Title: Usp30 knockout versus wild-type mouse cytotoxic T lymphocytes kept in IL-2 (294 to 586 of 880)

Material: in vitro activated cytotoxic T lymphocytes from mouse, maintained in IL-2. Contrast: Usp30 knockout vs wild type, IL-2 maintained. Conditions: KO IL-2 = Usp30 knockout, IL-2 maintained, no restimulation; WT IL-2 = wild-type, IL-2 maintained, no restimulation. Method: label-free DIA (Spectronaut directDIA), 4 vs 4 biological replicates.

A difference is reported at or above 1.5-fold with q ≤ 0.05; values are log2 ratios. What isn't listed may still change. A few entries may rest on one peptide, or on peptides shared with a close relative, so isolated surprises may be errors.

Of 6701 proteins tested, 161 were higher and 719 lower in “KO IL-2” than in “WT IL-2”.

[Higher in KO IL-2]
Gene	Protein id	Protein name	Log2 fold change	Replicates agreeing
Ift20	Q61025	Intraflagellar transport protein 20 homolog	+0.6	4/4
Thyn1	Q91YJ3	Thymocyte nuclear protein 1	+0.6	4/4
Ormdl2	Q9CQZ0	ORM1-like protein 2	+0.6	4/4
G6pc3	Q6NSQ9	Glucose-6-phosphatase 3	+0.6	4/4
Piga	Q64323	Phosphatidylinositol N-acetylglucosaminyltransferase subunit A	+0.6	4/4
Snx20	Q9D2Y5	Sorting nexin-20	+0.6	4/4
Nsun6	Q7TS68	tRNA (cytosine(72)-C(5))-methyltransferase NSUN6	+0.6	4/4
Mettl6	Q8BVH9	tRNA N(3)-cytidine methyltransferase METTL6	+0.6	4/4
Arhgap25	Q8BYW1	Rho GTPase-activating protein 25	+0.6	4/4
Sik3	Q6P4S6	Serine/threonine-protein kinase SIK3	+0.6	4/4
Tbx21	Q9JKD8	T-box transcription factor TBX21	+0.6	4/4
Tent4b	Q68ED3	Terminal nucleotidyltransferase 4B	+0.6	4/4
Dennd4a	E9Q8V6	DENN domain containing 4A	+0.6	4/4
Prkca	P20444	Protein kinase C alpha type	+0.6	4/4
Slc3a2	P10852	Amino acid transporter heavy chain SLC3A2	+0.6	4/4
Erlin1	Q91X78	Erlin-1	+0.6	4/4
Clcn5	Q9WVD4	H(+)/Cl(-) exchange transporter 5	+0.6	4/4
Cdca3	Q99M54	Cell division cycle-associated protein 3	+0.6	4/4
Gimap1	P70224	GTPase IMAP family member 1	+0.6	4/4
Dok1	P97465	Docking protein 1	+0.6	4/4
Aatf	Q9JKX4	Protein AATF	+0.6	4/4

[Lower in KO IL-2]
Gene	Accession	Name	Log2 fold change	Replicates agreeing
Uqcr10	Q8R1I1	Cytochrome b-c1 complex subunit 9	-2.3	4/4
Nfs1	Q9Z1J3	Cysteine desulfurase	-2.3	4/4
Fam162a	Q9D6U8	Protein FAM162A	-2.3	4/4
Abhd10	Q6PE15	Palmitoyl-protein thioesterase ABHD10, mitochondrial	-2.3	4/4
Cycs	P62897	Cytochrome c, somatic	-2.3	4/4
Cbr4	Q91VT4	3-oxoacyl-[acyl-carrier-protein] reductase	-2.3	4/4
Mrps35	Q8BJZ4	Small ribosomal subunit protein mS35	-2.3	4/4
Sdhaf2	Q8C6I2	Succinate dehydrogenase assembly factor 2, mitochondrial	-2.3	4/4
Aldh1b1	Q9CZS1	Aldehyde dehydrogenase X, mitochondrial	-2.3	4/4
Slc25a1	Q8JZU2	Tricarboxylate transport protein, mitochondrial	-2.3	4/4
Nme4	Q9WV84	Nucleoside diphosphate kinase, mitochondrial	-2.3	4/4
Mrpl55	Q9CZ83	Large ribosomal subunit protein mL55	-2.3	4/4
Mrpl2	Q9D773	Large ribosomal subunit protein uL2m	-2.3	4/4
Nt5dc3	Q3UHB1	5'-nucleotidase domain-containing protein 3	-2.3	4/4
Pdk1	Q8BFP9	[Pyruvate dehydrogenase (acetyl-transferring)] kinase isozyme 1, mitochondrial	-2.3	4/4
St6gal1	Q64685	Beta-galactoside alpha-2,6-sialyltransferase 1	-2.3	2/2
Ptcd3	Q14C51	Small ribosomal subunit protein mS39	-2.3	4/4
Slc25a17	O70579	Peroxisomal membrane protein PMP34	-2.3	4/4
Slc25a4	P48962	ADP/ATP translocase 1	-2.3	4/4
Atp5mg	Q9CPQ8	ATP synthase F(0) complex subunit g, mitochondrial	-2.3	4/4
Suclg1	Q9WUM5	Succinate--CoA ligase [ADP/GDP-forming] subunit alpha, mitochondrial	-2.3	4/4
Timm22	Q9CQ85	Mitochondrial import inner membrane translocase subunit Tim22	-2.3	4/4
Phb2	O35129	Prohibitin-2	-2.2	4/4
Mrpl44	Q9CY73	Large ribosomal subunit protein mL44	-2.2	4/4
Phb1	P67778	Prohibitin 1	-2.2	4/4
Agk	Q9ESW4	Acylglycerol kinase, mitochondrial	-2.2	4/4
Ndufa11	Q9D8B4	NADH dehydrogenase [ubiquinone] 1 alpha subcomplex subunit 11	-2.2	4/4
Uqcr11	Q9CPX8	Cytochrome b-c1 complex subunit 10	-2.2	4/4
Mrps7	Q80X85	Small ribosomal subunit protein uS7m	-2.2	4/4
Ecsit	Q9QZH6	Evolutionarily conserved signaling intermediate in Toll pathway, mitochondrial	-2.2	4/4
Mrps22	Q9CXW2	Small ribosomal subunit protein mS22	-2.2	4/4
Clybl	Q8R4N0	Citramalyl-CoA lyase, mitochondrial	-2.2	4/4
Cyc1	Q9D0M3	Cytochrome c1, heme protein, mitochondrial	-2.2	4/4
Me2	Q99KE1	NAD-dependent malic enzyme, mitochondrial	-2.2	4/4
Opa3	Q505D7	Optic atrophy 3 protein homolog	-2.2	3/3
Afg3l2	Q8JZQ2	Mitochondrial inner membrane m-AAA protease component AFG3L2	-2.2	4/4
Uqcrh	P99028	Cytochrome b-c1 complex subunit 6, mitochondrial	-2.2	4/4
Ak4	Q9WUR9	Adenylate kinase 4, mitochondrial	-2.2	4/4
Pc	Q05920	Pyruvate carboxylase, mitochondrial	-2.2	4/4
Usp30	Q3UN04	Ubiquitin carboxyl-terminal hydrolase 30	-2.2	3/3
Kgd4	Q9CQX8	Alpha-ketoglutarate dehydrogenase component 4	-2.2	4/4
Etfdh	Q921G7	Electron transfer flavoprotein-ubiquinone oxidoreductase, mitochondrial	-2.2	4/4
Ndufb11	O09111	NADH dehydrogenase [ubiquinone] 1 beta subcomplex subunit 11, mitochondrial	-2.2	4/4
Ndufb10	Q9DCS9	NADH dehydrogenase [ubiquinone] 1 beta subcomplex subunit 10	-2.2	4/4
Cep85	Q8BMK0	Centrosomal protein of 85 kDa	-2.1	4/4
Ndufa4	Q62425	Cytochrome c oxidase subunit NDUFA4	-2.1	4/4
Micos10	Q7TNS2	MICOS complex subunit Mic10	-2.1	3/3
Lyrm7	Q9DA03	Complex III assembly factor LYRM7	-2.1	4/4
Acadl	P51174	Long-chain specific acyl-CoA dehydrogenase, mitochondrial	-2.1	4/4
Acad10	Q8K370	Acyl-CoA dehydrogenase family member 10	-2.1	4/4
Atp5f1a	Q03265	ATP synthase F(1) complex subunit alpha, mitochondrial	-2.1	4/4
Macrod1	Q922B1	ADP-ribose glycohydrolase MACROD1	-2.1	4/4
Hsd17b8	P50171	(3R)-3-hydroxyacyl-CoA dehydrogenase	-2.1	4/4
Cisd1	Q91WS0	CDGSH iron-sulfur domain-containing protein 1	-2.1	4/4
Atp5f1c	Q91VR2	ATP synthase F(1) complex subunit gamma, mitochondrial	-2.1	4/4
Mrpl38	Q8K2M0	Large ribosomal subunit protein mL38	-2.1	4/4
Mrpl12	Q9DB15	Large ribosomal subunit protein bL12m	-2.1	4/4
Txnip	Q8BG60	Thioredoxin-interacting protein	-2.1	4/4
Ssbp1	Q9CYR0	Single-stranded DNA-binding protein, mitochondrial	-2.1	4/4
Cpt2	P52825	Carnitine O-palmitoyltransferase 2, mitochondrial	-2.1	4/4
Timm13	P62075	Mitochondrial import inner membrane translocase subunit Tim13	-2.1	4/4
mt-Nd3	P03899	NADH-ubiquinone oxidoreductase chain 3	-2.1	2/2
Fdxr	Q61578	NADPH:adrenodoxin oxidoreductase, mitochondrial	-2.1	4/4
Timm50	Q9D880	Mitochondrial import inner membrane translocase subunit TIM50	-2.1	4/4
Atp5f1e	P56382	ATP synthase F(1) complex subunit epsilon, mitochondrial	-2.1	4/4
Mrpl47	Q8K2Y7	Large ribosomal subunit protein uL29m	-2.1	4/4
Dlat	Q8BMF4	Dihydrolipoyllysine-residue acetyltransferase component of pyruvate dehydrogenase complex, mitochondrial	-2.1	4/4
Mtarc2	Q922Q1	Mitochondrial amidoxime reducing component 2	-2.1	4/4
Shmt2	Q9CZN7	Serine hydroxymethyltransferase, mitochondrial	-2.1	4/4
Dap3	Q9ER88	Small ribosomal subunit protein mS29	-2.1	4/4
Tomm40	Q9QYA2	Mitochondrial import receptor subunit TOM40 homolog	-2.0	4/4
Idh3a	Q9D6R2	Isocitrate dehydrogenase [NAD] subunit alpha, mitochondrial	-2.0	4/4
Mrps30	Q9D0G0	Large ribosomal subunit protein mL65	-2.0	4/4
Slc25a51	Q5HZI9	Mitochondrial nicotinamide adenine dinucleotide transporter SLC25A51	-2.0	4/4
Ndufa6	Q9CQZ5	NADH dehydrogenase [ubiquinone] 1 alpha subcomplex subunit 6	-2.0	4/4
Letm1	Q9Z2I0	Mitochondrial proton/calcium exchanger protein	-2.0	4/4
Acadm	P45952	Medium-chain specific acyl-CoA dehydrogenase, mitochondrial	-2.0	4/4
Slirp	Q9D8T7	SRA stem-loop-interacting RNA-binding protein, mitochondrial	-2.0	4/4
Cox7b	P56393	Cytochrome c oxidase subunit 7B, mitochondrial	-2.0	4/4
Stoml2	Q99JB2	Stomatin-like protein 2, mitochondrial	-2.0	4/4
Tomm22	Q9CPQ3	Mitochondrial import receptor subunit TOM22 homolog	-2.0	4/4
Gatd3	Q9D172	Glutamine amidotransferase-like class 1 domain-containing protein 3, mitochondrial	-2.0	4/4
Cox7a2	P48771	Cytochrome c oxidase subunit 7A2, mitochondrial	-2.0	4/4
Apoo	Q9DCZ4	MICOS complex subunit Mic26	-2.0	4/4
Pdk3	Q922H2	[Pyruvate dehydrogenase (acetyl-transferring)] kinase isozyme 3, mitochondrial	-2.0	4/4
Marchf5	Q3KNM2	E3 ubiquitin-protein ligase MARCHF5	-2.0	4/4
Slc25a24	Q8BMD8	Mitochondrial adenyl nucleotide antiporter SLC25A24	-2.0	4/4
Acad9	Q8JZN5	Complex I assembly factor ACAD9, mitochondrial	-2.0	4/4
Letmd1	Q924L1	LETM1 domain-containing protein 1	-2.0	3/3
Ndufv2	Q9D6J6	NADH dehydrogenase [ubiquinone] flavoprotein 2, mitochondrial	-2.0	4/4
Qrsl1	Q9CZN8	Glutamyl-tRNA(Gln) amidotransferase subunit A, mitochondrial	-2.0	2/2
Gfm2	Q8R2Q4	Ribosome-releasing factor 2, mitochondrial	-2.0	4/4
Afg3l1	Q920A7	Mitochondrial inner membrane m-AAA protease component AFG3L1	-2.0	4/4
Ndufb4	Q9CQC7	NADH dehydrogenase [ubiquinone] 1 beta subcomplex subunit 4	-2.0	4/4
Mrps26	Q80ZS3	Small ribosomal subunit protein mS26	-2.0	4/4
Slc25a13	Q9QXX4	Electrogenic aspartate/glutamate antiporter SLC25A13, mitochondrial	-2.0	4/4
Hint2	Q9D0S9	Adenosine 5'-monophosphoramidase HINT2	-2.0	4/4
Cpt1a	P97742	Carnitine O-palmitoyltransferase 1, liver isoform	-2.0	4/4
Hdhd5	Q91WM2	Haloacid dehalogenase-like hydrolase domain-containing 5	-2.0	4/4
Slc25a10	Q9QZD8	Mitochondrial dicarboxylate carrier	-2.0	4/4
Atp5pd	Q9DCX2	ATP synthase peripheral stalk subunit d, mitochondrial	-2.0	4/4
Timm9	Q9WV98	Mitochondrial import inner membrane translocase subunit Tim9	-2.0	4/4
Poldip2	Q91VA6	Polymerase delta-interacting protein 2	-2.0	4/4
Maoa	Q64133	Amine oxidase [flavin-containing] A	-2.0	4/4
Fam136a	Q9CR98	Protein FAM136A	-1.9	4/4
Mrm1	Q99J25	rRNA methyltransferase 1, mitochondrial	-1.9	2/2
Bdh1	Q80XN0	D-beta-hydroxybutyrate dehydrogenase, mitochondrial	-1.9	4/4
Cs	Q9CZU6	Citrate synthase, mitochondrial	-1.9	4/4
Lamc1	P02468	Laminin subunit gamma-1	-1.9	4/4
Sfxn1	Q99JR1	Sideroflexin-1	-1.9	4/4
Oxa1l	Q8BGA9	Mitochondrial inner membrane protein OXA1L	-1.9	4/4
Slc25a5	P51881	ADP/ATP translocase 2	-1.9	4/4
Ndufs3	Q9DCT2	NADH dehydrogenase [ubiquinone] iron-sulfur protein 3, mitochondrial	-1.9	4/4
Pgam5	Q8BX10	Serine/threonine-protein phosphatase PGAM5, mitochondrial	-1.9	4/4
Dlst	Q9D2G2	Dihydrolipoyllysine-residue succinyltransferase component of 2-oxoglutarate dehydrogenase complex, mitochondrial	-1.9	4/4
Timm8b	P62077	Mitochondrial import inner membrane translocase subunit Tim8 B	-1.9	4/4
Atp5po	Q9DB20	ATP synthase peripheral stalk subunit OSCP, mitochondrial	-1.9	4/4
Tjp1	P39447	Tight junction protein 1	-1.9	4/4
Ndufa10	Q99LC3	NADH dehydrogenase [ubiquinone] 1 alpha subcomplex subunit 10, mitochondrial	-1.9	4/4
Dnajc19	Q9CQV7	Mitochondrial import inner membrane translocase subunit TIM14	-1.9	4/4
Mmab	Q9D273	Corrinoid adenosyltransferase MMAB	-1.9	3/3
Sucla2	Q9Z2I9	Succinate--CoA ligase [ADP-forming] subunit beta, mitochondrial	-1.9	4/4
Elapor1	A2AFS3	Endosome/lysosome-associated apoptosis and autophagy regulator 1	-1.9	4/4
Cox5b	P19536	Cytochrome c oxidase subunit 5B, mitochondrial	-1.9	4/4
Ifitm1	Q9D103	Interferon-induced transmembrane protein 1	-1.9	4/4
Acaa2	Q8BWT1	3-ketoacyl-CoA thiolase, mitochondrial	-1.9	4/4
Ndufs5	Q99LY9	NADH dehydrogenase [ubiquinone] iron-sulfur protein 5	-1.9	4/4
Mrpl54	Q9CPW3	Large ribosomal subunit protein mL54	-1.9	4/4
Mrpl21	Q9D1N9	Large ribosomal subunit protein bL21m	-1.9	4/4
Atpaf2	Q91YY4	ATP synthase mitochondrial F1 complex assembly factor 2	-1.9	4/4
Atp5pb	Q9CQQ7	ATP synthase peripheral stalk subunit b, mitochondrial	-1.9	4/4
Tmem11	Q8BK08	Transmembrane protein 11, mitochondrial	-1.9	4/4
Slc25a3	Q8VEM8	Solute carrier family 25 member 3	-1.9	4/4
Slc25a11	Q9CR62	Mitochondrial 2-oxoglutarate/malate carrier protein	-1.9	4/4
Pmpcb	Q9CXT8	Mitochondrial-processing peptidase subunit beta	-1.9	4/4
Cpox	P36552	Oxygen-dependent coproporphyrinogen-III oxidase, mitochondrial	-1.9	4/4
Acadsb	Q9DBL1	Short/branched chain specific acyl-CoA dehydrogenase, mitochondrial	-1.9	4/4
Sars2	Q9JJL8	Serine--tRNA ligase, mitochondrial	-1.9	4/4
Atp5pf	P97450	ATP synthase peripheral stalk subunit F6, mitochondrial	-1.8	4/4
Tamm41	Q3TUH1	Phosphatidate cytidylyltransferase, mitochondrial	-1.8	4/4
Surf1	P09925	Surfeit locus protein 1	-1.8	4/4
Uqcrq	Q9CQ69	Cytochrome b-c1 complex subunit 8	-1.8	4/4
Mccc2	Q3ULD5	Methylcrotonoyl-CoA carboxylase beta chain, mitochondrial	-1.8	4/4
Slc25a30	Q9CR58	Kidney mitochondrial carrier protein 1	-1.8	4/4
Slc25a20	Q9Z2Z6	Mitochondrial carnitine/acylcarnitine carrier protein	-1.8	4/4
Mrpl24	Q9CQ06	Large ribosomal subunit protein uL24m	-1.8	4/4
Htra2	Q9JIY5	Serine protease HTRA2, mitochondrial	-1.8	4/4
Dhodh	O35435	Dihydroorotate dehydrogenase (quinone), mitochondrial	-1.8	4/4
Sco1	Q5SUC9	Protein SCO1 homolog, mitochondrial	-1.8	4/4
Pdha1	P35486	Pyruvate dehydrogenase E1 component subunit alpha, somatic form, mitochondrial	-1.8	4/4
Cox17	P56394	Cytochrome c oxidase copper chaperone	-1.8	4/4
Sdha	Q8K2B3	Succinate dehydrogenase [ubiquinone] flavoprotein subunit, mitochondrial	-1.8	4/4
Nipsnap1	O55125	Protein NipSnap homolog 1	-1.8	4/4
Mtg1	Q8R2R6	Mitochondrial ribosome-associated GTPase 1	-1.8	4/4
Micu1	Q8VCX5	Calcium uptake protein 1, mitochondrial	-1.8	4/4
Ccdc51	Q3URS9	Mitochondrial potassium channel	-1.8	4/4
Ndufa9	Q9DC69	NADH dehydrogenase [ubiquinone] 1 alpha subcomplex subunit 9, mitochondrial	-1.8	4/4
Bphl	Q8R164	Serine hydrolase BPHL	-1.8	4/4
Clpb	Q60649	Mitochondrial disaggregase	-1.8	4/4
Hadhb	Q99JY0	Trifunctional enzyme subunit beta, mitochondrial	-1.8	4/4
Fastkd5	Q7TMV3	FAST kinase domain-containing protein 5, mitochondrial	-1.8	2/2
Gls	D3Z7P3	Glutaminase kidney isoform, mitochondrial	-1.8	4/4
Gatm	Q9D964	Glycine amidinotransferase, mitochondrial	-1.8	4/4
Ppox	P51175	Protoporphyrinogen oxidase	-1.8	4/4
Ppif	Q99KR7	Peptidyl-prolyl cis-trans isomerase F, mitochondrial	-1.8	4/4
Cox5a	P12787	Cytochrome c oxidase subunit 5A, mitochondrial	-1.8	4/4
Cdk5rap1	Q8BTW8	Mitochondrial tRNA methylthiotransferase CDK5RAP1	-1.8	2/2
Clec2d	Q91V08	C-type lectin domain family 2 member D	-1.8	4/4
Mrpl4	Q9DCU6	Large ribosomal subunit protein uL4m	-1.8	4/4
Ndufs6	P52503	NADH dehydrogenase [ubiquinone] iron-sulfur protein 6, mitochondrial	-1.7	4/4
Fads2	Q9Z0R9	Acyl-CoA 6-desaturase	-1.7	4/4
Ndufa5	Q9CPP6	NADH dehydrogenase [ubiquinone] 1 alpha subcomplex subunit 5	-1.7	4/4
Lrpprc	Q6PB66	Leucine-rich PPR motif-containing protein, mitochondrial	-1.7	4/4
Slc25a12	Q8BH59	Electrogenic aspartate/glutamate antiporter SLC25A12, mitochondrial	-1.7	4/4
Mrpl16	Q99N93	Large ribosomal subunit protein uL16m	-1.7	4/4
Tefm	Q5SSK3	Transcription elongation factor, mitochondrial	-1.7	4/4
Rhot1	Q8BG51	Mitochondrial Rho GTPase 1	-1.7	4/4
Mrps23	Q8VE22	Small ribosomal subunit protein mS23	-1.7	4/4
Plod2	Q9R0B9	Procollagen-lysine,2-oxoglutarate 5-dioxygenase 2	-1.7	4/4
Abcb7	Q61102	Iron-sulfur clusters transporter ABCB7, mitochondrial	-1.7	4/4
Trmt10c	Q3UFY8	tRNA methyltransferase 10 homolog C	-1.7	4/4
Opa1	P58281	Dynamin-like GTPase OPA1, mitochondrial	-1.7	4/4
Pnpt1	Q8K1R3	Polyribonucleotide nucleotidyltransferase 1, mitochondrial	-1.7	4/4
Antkmt	Q501J2	Adenine nucleotide translocase lysine N-methyltransferase	-1.7	4/4
Isca2	Q9DCB8	Iron-sulfur cluster assembly 2 homolog, mitochondrial	-1.7	4/4
Echs1	Q8BH95	Enoyl-CoA hydratase, mitochondrial	-1.7	4/4
Dbt	P53395	Lipoamide acyltransferase component of branched-chain alpha-keto acid dehydrogenase complex, mitochondrial	-1.7	4/4
Sepsecs	Q6P6M7	O-phosphoseryl-tRNA(Sec) selenium transferase	-1.7	4/4
Acot13	Q9CQR4	Acyl-coenzyme A thioesterase 13	-1.7	4/4
S100a4	P07091	Protein S100-A4	-1.7	4/4
Hsdl1	Q8BTX9	Inactive hydroxysteroid dehydrogenase-like protein 1	-1.7	4/4
Mrps28	Q9CY16	Small ribosomal subunit protein bS1m	-1.7	4/4
Immt	Q8CAQ8	MICOS complex subunit Mic60	-1.7	4/4
Cst3	P21460	Cystatin-C	-1.7	4/4
Ogdh	Q60597	2-oxoglutarate dehydrogenase complex component E1	-1.7	4/4
Grpel1	Q99LP6	GrpE protein homolog 1, mitochondrial	-1.7	4/4
Gcdh	Q60759	Glutaryl-CoA dehydrogenase, mitochondrial	-1.7	4/4
Gpd2	Q64521	Glycerol-3-phosphate dehydrogenase, mitochondrial	-1.7	4/4
Tars2	Q3UQ84	Threonine--tRNA ligase, mitochondrial	-1.6	4/4
C1qbp	O35658	Complement component 1 Q subcomponent-binding protein, mitochondrial	-1.6	4/4
Mgst3	Q9CPU4	Glutathione S-transferase 3, mitochondrial	-1.6	4/4
Tsfm	Q9CZR8	Elongation factor Ts, mitochondrial	-1.6	4/4
Ndufv1	Q91YT0	NADH dehydrogenase [ubiquinone] flavoprotein 1, mitochondrial	-1.6	4/4
Eomes	O54839	Eomesodermin homolog	-1.6	4/4
Mrps10	Q80ZK0	Small ribosomal subunit protein uS10m	-1.6	4/4
Cep170b	Q80U49	Centrosomal protein of 170 kDa protein B	-1.6	4/4
Acads	Q07417	Short-chain specific acyl-CoA dehydrogenase, mitochondrial	-1.6	4/4
Acat1	Q8QZT1	Acetyl-CoA acetyltransferase, mitochondrial	-1.6	4/4
Sfxn3	Q91V61	Sideroflexin-3	-1.6	4/4
Pdhb	Q9D051	Pyruvate dehydrogenase E1 component subunit beta, mitochondrial	-1.6	4/4
Kdm5c	P41230	Lysine-specific demethylase 5C	-1.6	4/4
Dars2	Q8BIP0	Aspartate--tRNA ligase, mitochondrial	-1.6	4/4
Idh3g	P70404	Isocitrate dehydrogenase [NAD] subunit gamma 1, mitochondrial	-1.6	4/4
Abhd11	Q8K4F5	sn-1-specific diacylglycerol lipase ABHD11	-1.6	4/4
Hspd1	P63038	60 kDa heat shock protein, mitochondrial	-1.6	4/4
Ndufa12	Q7TMF3	NADH dehydrogenase [ubiquinone] 1 alpha subcomplex subunit 12	-1.6	4/4
Mfge8	P21956	Lactadherin	-1.6	4/4
Supv3l1	Q80YD1	ATP-dependent RNA helicase SUPV3L1, mitochondrial	-1.6	4/4
Clpp	O88696	ATP-dependent Clp protease proteolytic subunit, mitochondrial	-1.6	4/4
Tet2	Q4JK59	Methylcytosine dioxygenase TET2	-1.6	4/4
Arl4c	P61208	ADP-ribosylation factor-like protein 4C	-1.6	4/4
Lipt2	Q9D009	Octanoyl-[acyl-carrier-protein]:protein N-octanoyltransferase LIPT2, mitochondrial	-1.6	3/3
Scd2	P13011	Stearoyl-CoA desaturase 2	-1.6	4/4
Glud1	P26443	Glutamate dehydrogenase 1, mitochondrial	-1.6	4/4
Sfxn2	Q925N2	Sideroflexin-2	-1.6	4/4
Acsf2	Q8VCW8	Medium-chain acyl-CoA ligase ACSF2, mitochondrial	-1.6	4/4
Tbrg4	Q91YM4	FAST kinase domain-containing protein 4	-1.6	4/4
Pex11b	Q9Z210	Peroxisomal membrane protein 11B	-1.5	4/4
Timm10	P62073	Mitochondrial import inner membrane translocase subunit Tim10	-1.5	4/4
Pdp2	Q504M2	[Pyruvate dehydrogenase [acetyl-transferring]]-phosphatase 2, mitochondrial	-1.5	4/4
Mrpl18	Q9CQL5	Large ribosomal subunit protein uL18m	-1.5	4/4
Aldh18a1	Q9Z110	Delta-1-pyrroline-5-carboxylate synthase	-1.5	4/4
Pitrm1	Q8K411	Presequence protease, mitochondrial	-1.5	4/4
Uqcrc2	Q9DB77	Cytochrome b-c1 complex subunit 2, mitochondrial	-1.5	4/4
Mrpl40	Q9Z2Q5	Large ribosomal subunit protein mL40	-1.5	4/4
Mrpl53	Q9D1H8	Large ribosomal subunit protein mL53	-1.5	4/4
Hscb	Q8K3A0	Iron-sulfur cluster co-chaperone protein HscB	-1.5	4/4
Acss1	Q99NB1	Acetyl-coenzyme A synthetase 2-like, mitochondrial	-1.5	4/4
Mrps16	Q9CPX7	Small ribosomal subunit protein bS16m	-1.5	4/4
Lactb	Q9EP89	Serine beta-lactamase-like protein LACTB, mitochondrial	-1.5	4/4
Slc2a3	P32037	Solute carrier family 2, facilitated glucose transporter member 3	-1.5	4/4
Hccs	P53702	Holocytochrome c-type synthase	-1.5	4/4
Mrpl45	Q9D0Q7	Large ribosomal subunit protein mL45	-1.5	4/4
Lyrm4	Q8K215	LYR motif-containing protein 4	-1.5	4/4
Cyp51a1	Q8K0C4	Lanosterol 14-alpha demethylase	-1.5	4/4
Aco2	Q99KI0	Aconitate hydratase, mitochondrial	-1.5	4/4
Eci1	P42125	Enoyl-CoA delta isomerase 1, mitochondrial	-1.5	4/4
Cd68	P31996	Macrosialin	-1.4	4/4
Hsd17b10	O08756	3-hydroxyacyl-CoA dehydrogenase type-2	-1.4	4/4
Atad3a	Q925I1	ATPase family AAA domain-containing protein 3A	-1.4	4/4
Pglyrp2	Q8VCS0	N-acetylmuramoyl-L-alanine amidase	-1.4	4/4
Ivd	Q9JHI5	Isovaleryl-CoA dehydrogenase, mitochondrial	-1.4	4/4
Aldh4a1	Q8CHT0	Delta-1-pyrroline-5-carboxylate dehydrogenase, mitochondrial	-1.4	4/4
Samm50	Q8BGH2	Sorting and assembly machinery component 50 homolog	-1.4	4/4
Utp14b	Q6EJB6	U3 small nucleolar RNA-associated protein 14 homolog B	-1.4	2/2
Abcd1	P48410	ATP-binding cassette sub-family D member 1	-1.4	4/4
Mpc1	P63030	Mitochondrial pyruvate carrier 1	-1.4	4/4
Etfa	Q99LC5	Electron transfer flavoprotein subunit alpha, mitochondrial	-1.4	4/4
Q8BGC1	Q8BGC1	UPF0489 protein C5orf22 homolog	-1.4	4/4
Tspo	P50637	Translocator protein	-1.4	4/4
Diablo	Q9JIQ3	Diablo IAP-binding mitochondrial protein	-1.4	4/4
Oat	P29758	Ornithine aminotransferase, mitochondrial	-1.4	4/4
Dock1	Q8BUR4	Dedicator of cytokinesis protein 1	-1.4	4/4
Hmgcs1	Q8JZK9	Hydroxymethylglutaryl-CoA synthase, cytoplasmic	-1.4	4/4
Mrps2	Q924T2	Small ribosomal subunit protein uS2m	-1.4	4/4
Csrp2	P97314	Cysteine and glycine-rich protein 2	-1.4	4/4
Acadvl	P50544	Very long-chain specific acyl-CoA dehydrogenase, mitochondrial	-1.4	4/4
Idh2	P54071	Isocitrate dehydrogenase [NADP], mitochondrial	-1.4	4/4
Ndufs8	Q8K3J1	NADH dehydrogenase [ubiquinone] iron-sulfur protein 8, mitochondrial	-1.4	4/4
Mthfd1l	Q3V3R1	Monofunctional C1-tetrahydrofolate synthase, mitochondrial	-1.4	4/4
Vdac2	Q60930	Non-selective voltage-gated ion channel VDAC2	-1.4	4/4
Ifitm3	Q9CQW9	Interferon-induced transmembrane protein 3	-1.4	4/4